# rfaE, Fused heptose 7-phosphate kinase heptose 1-phosphate adenyltransferase, Cupriavidus metallidurans [Q1LQG3]

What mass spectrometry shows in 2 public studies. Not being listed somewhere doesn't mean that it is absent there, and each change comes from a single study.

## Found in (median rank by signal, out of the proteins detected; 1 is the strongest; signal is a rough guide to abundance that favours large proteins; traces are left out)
* cultured cells; rank 600 of 1900 (2 studies, 580 to 610)

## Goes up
* copper ions (2 days) vs untreated — Cupriavidus metallidurans CH34 cells in mineral water — 2.2-fold (n=3)
* copper ions (4 days) vs untreated — Cupriavidus metallidurans CH34 cells in mineral water — 2.1-fold (n=3)